# Drosophila melanogaster Tom5, RH17559p

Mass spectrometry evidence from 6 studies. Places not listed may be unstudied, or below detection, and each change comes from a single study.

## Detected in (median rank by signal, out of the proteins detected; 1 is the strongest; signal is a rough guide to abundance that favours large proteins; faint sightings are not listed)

• male accessory gland — #980 of 1500 (1 study)
• flight muscle — #1400 of 2200 (1 study)
• head — #2000 of 3800 (1 study)
• testis — #2400 of 5700 (1 study)

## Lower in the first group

• indirect flight muscles of adult Drosophila melanogaster; salm knockdown vs wild type: 4.5x (n=2)
• Drosophila melanogaster prepupae; Lsp2 knockdown vs control: 1.8x (n=6)

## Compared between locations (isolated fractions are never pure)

• Drosophila melanogaster; jump muscle vs flight muscle: 2.1x lower (n=2)